# Targeted polar metabolite panel (negative ion mode) in feces of dogs with idiopathic epilepsy before a placebo diet

Freshly voided feces were collected from client-owned dogs with drug-resistant idiopathic epilepsy. All dogs had eaten the same adult maintenance diet for at least three weeks before sampling. These dogs were then assigned to a placebo diet containing long-chain triglycerides. Feces were freeze-dried and extracted in water and methanol, and a targeted panel of polar metabolites was measured by reversed-phase liquid chromatography–mass spectrometry in negative ion mode.

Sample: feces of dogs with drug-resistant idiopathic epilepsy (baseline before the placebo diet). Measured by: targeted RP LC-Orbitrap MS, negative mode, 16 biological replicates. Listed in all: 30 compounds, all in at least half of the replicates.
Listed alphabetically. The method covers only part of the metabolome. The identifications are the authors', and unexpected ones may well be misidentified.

2-Hydroxyphenylacetic acid; 3-Hydroxy-3-methylglutaric acid; 3-Hydroxyisovaleric acid; 3-Hydroxyphenylacetic acid; 3-Phenyllactic acid; 4-Hydroxybenzoic acid; 4-Hydroxyphenylacetic acid; 7-Ketodeoxycholic acid; Cholic acid; Deoxycholic acid; Deoxyuridine; Fumaric acid; Gluconic acid; Glucuronic acid; Glyceric acid; Glycocholic acid; Glycoursodeoxycholic acid; Gulonolactone; Hydroxyphenyllactic acid; Lactic acid; Malonic acid; N-Acetylaspartic acid; N-Acetylglutamic acid; N-Acetylneuraminic acid; Ornithine; Quinic acid; Succinic acid.
Threonic acid; Uric acid; Ursodeoxycholic acid.

The panel mixes host-derived and bacterial compounds. It includes primary bile acids and their glycine conjugates, and secondary bile acids such as deoxycholic and 7-ketodeoxycholic acid that gut bacteria produce. It also includes aromatic acids such as hydroxyphenylacetic and phenyllactic acids, which mainly come from microbial breakdown of phenylalanine and tyrosine. Because the panel is targeted, the list shows which compounds were measured rather than a survey of everything in feces.